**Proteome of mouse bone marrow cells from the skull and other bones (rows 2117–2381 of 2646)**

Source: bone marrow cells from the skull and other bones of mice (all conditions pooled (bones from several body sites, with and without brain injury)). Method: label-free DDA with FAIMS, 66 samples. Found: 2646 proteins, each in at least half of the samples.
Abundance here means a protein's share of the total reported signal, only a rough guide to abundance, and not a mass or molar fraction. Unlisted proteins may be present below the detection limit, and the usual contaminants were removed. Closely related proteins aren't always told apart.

* Slirp; 17 ppm, detected in 45 of 66
* Hck; 17 ppm, detected in 37 of 66
* Akap13; 17 ppm, detected in 38 of 66
* Sub1; 17 ppm, detected in 38 of 66
* Acsl5; 17 ppm, detected in 55 of 66
* Nploc4; 17 ppm, detected in 43 of 66
* Itgad; 17 ppm, detected in 39 of 66
* Snrpb2; 17 ppm, detected in 42 of 66
* Abhd16a; 17 ppm, detected in 53 of 66
* Dnajb1; 17 ppm, detected in 38 of 66
* Strn4; 17 ppm, detected in 46 of 66
* Ipo9; 17 ppm, detected in 45 of 66
* Rab32; 17 ppm, detected in 47 of 66
* Clasp1; 17 ppm, detected in 51 of 66
* Pfdn1; 17 ppm, detected in 38 of 66
* Samsn1; 17 ppm, detected in 42 of 66
* Exoc3; 17 ppm, detected in 42 of 66
* Mrps23; 17 ppm, detected in 57 of 66
* Hdac2; 17 ppm, detected in 48 of 66
* Kdm3b; 17 ppm, detected in 44 of 66
* Tmed2; 17 ppm, detected in 48 of 66
* Gbp7; 17 ppm, detected in 38 of 66
* Rfc5; 17 ppm, detected in 41 of 66
* Ehbp1l1; 17 ppm, detected in 41 of 66
* Pip4k2c; 17 ppm, detected in 38 of 66
* Kcnab2; 17 ppm, detected in 39 of 66
* Plpbp; 17 ppm, detected in 38 of 66
* Golga5; 17 ppm, detected in 37 of 66
* Oxsr1; 16 ppm, detected in 43 of 66
* Rin3; 16 ppm, detected in 41 of 66
* Ebna1bp2; 16 ppm, detected in 44 of 66
* Ccs; 16 ppm, detected in 53 of 66
* Gba1; 16 ppm, detected in 58 of 66
* Fam114a2; 16 ppm, detected in 49 of 66
* Inpp1; 16 ppm, detected in 52 of 66
* Slc25a20; 16 ppm, detected in 38 of 66
* Syne3; 16 ppm, detected in 43 of 66
* Ano6; 16 ppm, detected in 47 of 66
* Grk6; 16 ppm, detected in 44 of 66
* Wdhd1; 16 ppm, detected in 41 of 66
* Dnajc11; 16 ppm, detected in 49 of 66
* Sel1l; 16 ppm, detected in 43 of 66
* Exosc7; 16 ppm, detected in 46 of 66
* Rpa3; 16 ppm, detected in 34 of 66
* Limd2; 16 ppm, detected in 36 of 66
* Fam98b; 16 ppm, detected in 42 of 66
* Memo1; 16 ppm, detected in 39 of 66
* Man2a1; 16 ppm, detected in 42 of 66
* Napb; 16 ppm, detected in 40 of 66
* Glul; 16 ppm, detected in 47 of 66
* Exoc5; 16 ppm, detected in 49 of 66
* Lmtk2; 16 ppm, detected in 46 of 66
* Pts; 16 ppm, detected in 40 of 66
* H6pd; 16 ppm, detected in 43 of 66
* Arhgap15; 16 ppm, detected in 41 of 66
* Ppp2r5d; 16 ppm, detected in 43 of 66
* Sp110; 16 ppm, detected in 37 of 66
* Uba5; 16 ppm, detected in 45 of 66
* Rab3gap1; 16 ppm, detected in 52 of 66
* Pfdn6; 16 ppm, detected in 47 of 66
* Bysl; 16 ppm, detected in 46 of 66
* Ctps2; 16 ppm, detected in 43 of 66
* Dck; 16 ppm, detected in 37 of 66
* Ppm1b; 16 ppm, detected in 40 of 66
* Ptpre; 15 ppm, detected in 49 of 66
* Nit1; 15 ppm, detected in 46 of 66
* Sart3; 15 ppm, detected in 43 of 66
* Drg2; 15 ppm, detected in 50 of 66
* Isoc1; 15 ppm, detected in 40 of 66
* Stx2; 15 ppm, detected in 44 of 66
* Nop2; 15 ppm, detected in 43 of 66
* Ppih; 15 ppm, detected in 35 of 66
* Ciao1; 15 ppm, detected in 37 of 66
* Acbd3; 15 ppm, detected in 54 of 66
* Wdr18; 15 ppm, detected in 49 of 66
* Prex1; 15 ppm, detected in 48 of 66
* Galk2; 15 ppm, detected in 45 of 66
* Rab9a; 15 ppm, detected in 45 of 66
* Ubxn7; 15 ppm, detected in 45 of 66
* Osbpl11; 15 ppm, detected in 55 of 66
* Pdxdc1; 15 ppm, detected in 47 of 66
* Tars2; 15 ppm, detected in 49 of 66
* C5ar1; 15 ppm, detected in 39 of 66
* Spag7; 15 ppm, detected in 41 of 66
* Cdc23; 15 ppm, detected in 52 of 66
* Ccdc124; 15 ppm, detected in 43 of 66
* Mrpl13; 15 ppm, detected in 53 of 66
* Nipbl; 15 ppm, detected in 45 of 66
* Nrm; 15 ppm, detected in 44 of 66
* Cd163; 15 ppm, detected in 41 of 66
* Nadk; 15 ppm, detected in 40 of 66
* Kif2a; 15 ppm, detected in 54 of 66
* Arfgef2; 15 ppm, detected in 44 of 66
* Far1; 15 ppm, detected in 45 of 66
* Mthfd2; 15 ppm, detected in 47 of 66
* Kif15; 15 ppm, detected in 37 of 66
* Rrp1; 15 ppm, detected in 35 of 66
* Agfg1; 15 ppm, detected in 41 of 66
* Cars1; 15 ppm, detected in 46 of 66
* Nup153; 15 ppm, detected in 36 of 66
* Gng2; 15 ppm, detected in 35 of 66
* Tor1aip2; 15 ppm, detected in 50 of 66
* Cyp4f3; 15 ppm, detected in 41 of 66
* Mug1/Mug2; 14 ppm, detected in 44 of 66
* Mtatp6; 14 ppm, detected in 36 of 66
* Cbfb; 14 ppm, detected in 33 of 66
* Rufy1; 14 ppm, detected in 37 of 66
* Nenf; 14 ppm, detected in 43 of 66
* Eps15; 14 ppm, detected in 38 of 66
* Ankrd28; 14 ppm, detected in 44 of 66
* Gmpr2; 14 ppm, detected in 45 of 66
* Cc2d1b; 14 ppm, detected in 38 of 66
* Gpr84; 14 ppm, detected in 42 of 66
* Parvb; 14 ppm, detected in 46 of 66
* Hsd17b12; 14 ppm, detected in 46 of 66
* Eipr1; 14 ppm, detected in 46 of 66
* Txlna; 14 ppm, detected in 36 of 66
* Trappc12; 14 ppm, detected in 45 of 66
* Ep300; 14 ppm, detected in 38 of 66
* Atp2b2; 14 ppm, detected in 50 of 66
* Sbds; 14 ppm, detected in 46 of 66
* Babam2; 14 ppm, detected in 48 of 66
* Rgs19; 14 ppm, detected in 44 of 66
* Susd2; 14 ppm, detected in 40 of 66
* Mdc1; 14 ppm, detected in 38 of 66
* Ddx18; 14 ppm, detected in 39 of 66
* Smyd5; 14 ppm, detected in 47 of 66
* Zc3h18; 14 ppm, detected in 36 of 66
* Eloa; 13 ppm, detected in 41 of 66
* Fmr1; 13 ppm, detected in 44 of 66
* Yipf5; 13 ppm, detected in 55 of 66
* Dhrs7; 13 ppm, detected in 39 of 66
* Appl1; 13 ppm, detected in 45 of 66
* Eif4g3; 13 ppm, detected in 46 of 66
* Elp1; 13 ppm, detected in 45 of 66
* Maob; 13 ppm, detected in 33 of 66
* Pus7; 13 ppm, detected in 41 of 66
* Lage3; 13 ppm, detected in 45 of 66
* Lgals3bp; 13 ppm, detected in 33 of 66
* Bst1; 13 ppm, detected in 38 of 66
* Xrn1; 13 ppm, detected in 47 of 66
* Efl1; 13 ppm, detected in 42 of 66
* Htra2; 13 ppm, detected in 49 of 66
* Lancl2; 13 ppm, detected in 46 of 66
* Pcif1; 13 ppm, detected in 41 of 66
* Clybl; 13 ppm, detected in 38 of 66
* Mia3; 13 ppm, detected in 49 of 66
* Larp7; 13 ppm, detected in 36 of 66
* Mrps9; 13 ppm, detected in 46 of 66
* Samd9l; 13 ppm, detected in 44 of 66
* Nek7; 13 ppm, detected in 49 of 66
* Itga6; 13 ppm, detected in 48 of 66
* Polr2g; 13 ppm, detected in 44 of 66
* Ppil1; 13 ppm, detected in 38 of 66
* Nat2; 13 ppm, detected in 38 of 66
* Dnajc2; 13 ppm, detected in 41 of 66
* Rala; 13 ppm, detected in 36 of 66
* Eci2; 13 ppm, detected in 38 of 66
* Tbcb; 13 ppm, detected in 45 of 66
* Ctss; 13 ppm, detected in 37 of 66
* Il1rap; 13 ppm, detected in 34 of 66
* Ubac1; 13 ppm, detected in 41 of 66
* Vti1b; 13 ppm, detected in 44 of 66
* Sts; 13 ppm, detected in 47 of 66
* Rprd2; 13 ppm, detected in 37 of 66
* Comt; 13 ppm, detected in 42 of 66
* Sptlc2; 13 ppm, detected in 38 of 66
* Itpa; 13 ppm, detected in 36 of 66
* Psmb10; 13 ppm, detected in 37 of 66
* Mrps34; 13 ppm, detected in 35 of 66
* Rbm15; 13 ppm, detected in 39 of 66
* Bak1; 13 ppm, detected in 43 of 66
* Npl; 12 ppm, detected in 43 of 66
* Fcho1; 12 ppm, detected in 43 of 66
* Ppp2r5c; 12 ppm, detected in 47 of 66
* Bckdha; 12 ppm, detected in 44 of 66
* P4ha1; 12 ppm, detected in 47 of 66
* Csk; 12 ppm, detected in 39 of 66
* Znfx1; 12 ppm, detected in 49 of 66
* Tax1bp1; 12 ppm, detected in 45 of 66
* Cert1; 12 ppm, detected in 42 of 66
* Faf2; 12 ppm, detected in 46 of 66
* Thoc3; 12 ppm, detected in 39 of 66
* Lipa; 12 ppm, detected in 35 of 66
* Arid2; 12 ppm, detected in 40 of 66
* Ccm2; 12 ppm, detected in 39 of 66
* Actr10; 12 ppm, detected in 45 of 66
* Macroh2a2; 12 ppm, detected in 36 of 66
* Nae1; 12 ppm, detected in 40 of 66
* Nt5dc1; 12 ppm, detected in 39 of 66
* Cnpy4; 12 ppm, detected in 35 of 66
* Hspbp1; 12 ppm, detected in 47 of 66
* Itpr1; 12 ppm, detected in 45 of 66
* Fam241a; 12 ppm, detected in 37 of 66
* Tssc4; 12 ppm, detected in 43 of 66
* Sh3gl1; 12 ppm, detected in 34 of 66
* Pygb; 12 ppm, detected in 44 of 66
* Cpsf7; 12 ppm, detected in 34 of 66
* Q91V76, Ester hydrolase C11orf54 homolog; 12 ppm, detected in 41 of 66
* Prkcb; 12 ppm, detected in 49 of 66
* Rnps1; 12 ppm, detected in 41 of 66
* Lamtor3; 12 ppm, detected in 40 of 66
* Diaph2; 12 ppm, detected in 42 of 66
* Steap3; 12 ppm, detected in 33 of 66
* Pcnt; 12 ppm, detected in 43 of 66
* Cstf2; 12 ppm, detected in 35 of 66
* Ralb; 12 ppm, detected in 40 of 66
* Arhgap9; 12 ppm, detected in 37 of 66
* Pbxip1; 12 ppm, detected in 40 of 66
* Scamp3; 12 ppm, detected in 37 of 66
* Arid3a; 11 ppm, detected in 39 of 66
* Mrpl12; 11 ppm, detected in 46 of 66
* Fgb; 11 ppm, detected in 40 of 66
* Rp2; 11 ppm, detected in 40 of 66
* Lpcat2; 11 ppm, detected in 37 of 66
* Hexim1; 11 ppm, detected in 37 of 66
* Hspa13; 11 ppm, detected in 48 of 66
* Cpsf1; 11 ppm, detected in 42 of 66
* Kif11; 11 ppm, detected in 33 of 66
* Sh3kbp1; 11 ppm, detected in 35 of 66
* Dido1; 11 ppm, detected in 40 of 66
* Ly75; 11 ppm, detected in 37 of 66
* Nfkb1; 11 ppm, detected in 40 of 66
* Sema4d; 11 ppm, detected in 42 of 66
* Thumpd3; 11 ppm, detected in 45 of 66
* Srp54; 11 ppm, detected in 38 of 66
* Tbrg4; 11 ppm, detected in 42 of 66
* Rnf114; 11 ppm, detected in 38 of 66
* Aarsd1; 11 ppm, detected in 45 of 66
* Sp1; 11 ppm, detected in 37 of 66
* Snx9; 11 ppm, detected in 37 of 66
* Pigt; 11 ppm, detected in 48 of 66
* Dynlrb1; 11 ppm, detected in 36 of 66
* Slc43a1; 11 ppm, detected in 39 of 66
* Nfu1; 11 ppm, detected in 40 of 66
* Usp19; 11 ppm, detected in 52 of 66
* Nln; 11 ppm, detected in 45 of 66
* Atp2b1; 11 ppm, detected in 53 of 66
* Vps13c; 11 ppm, detected in 49 of 66
* Heatr1; 11 ppm, detected in 43 of 66
* Pals2; 11 ppm, detected in 34 of 66
* Eif2b2; 11 ppm, detected in 37 of 66
* Mrps35; 11 ppm, detected in 36 of 66
* Tmed5; 11 ppm, detected in 34 of 66
* Ufsp2; 11 ppm, detected in 45 of 66
* Impa2; 11 ppm, detected in 35 of 66
* Sec63; 11 ppm, detected in 45 of 66
* Smap2; 11 ppm, detected in 40 of 66
* Washc2; 11 ppm, detected in 38 of 66
* Abcd3; 11 ppm, detected in 39 of 66
* As3mt; 11 ppm, detected in 40 of 66
* Scly; 11 ppm, detected in 35 of 66
* Trp53i11; 11 ppm, detected in 35 of 66
* Prmt5; 11 ppm, detected in 40 of 66
* Rbm28; 11 ppm, detected in 34 of 66
* Ylpm1; 10 ppm, detected in 48 of 66
* Pbdc1; 10 ppm, detected in 43 of 66
* Col4a1; 10 ppm, detected in 43 of 66
* Stx3; 10 ppm, detected in 36 of 66
* Gfus; 10 ppm, detected in 35 of 66
* Plcl2; 10 ppm, detected in 35 of 66
* Arfgap2; 10 ppm, detected in 46 of 66
* Erg; 10 ppm, detected in 38 of 66
* Scaf4; 10 ppm, detected in 35 of 66
* Tut7; 10 ppm, detected in 34 of 66